== NBPF19 (NBPF family member NBPF19), Homo sapiens [A0A087WUL8] ==

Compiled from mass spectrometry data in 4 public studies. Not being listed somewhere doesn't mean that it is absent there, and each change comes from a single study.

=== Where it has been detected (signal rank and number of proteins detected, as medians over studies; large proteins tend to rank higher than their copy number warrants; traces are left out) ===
  HCT116 cells — rank 5100 of 7400 (1 study)

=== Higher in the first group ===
  MG132 (from 2 h after infection) vs no MG132, in vaccinia virus infection at 12 h — human HFFF-TERT fibroblasts — 3.2× (n=3)
  Torin2 (24 h) vs DMSO — human HMC3 microglial cells — 2.5× (n=3)

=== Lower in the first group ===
  narciclasine (24 h) vs DMSO — human HMC3 microglial cells — 2.8× (n=3)
  10-fold excess cysteine vs complete medium (24 h) — human SKBR3 cells — 1.5× (n=3)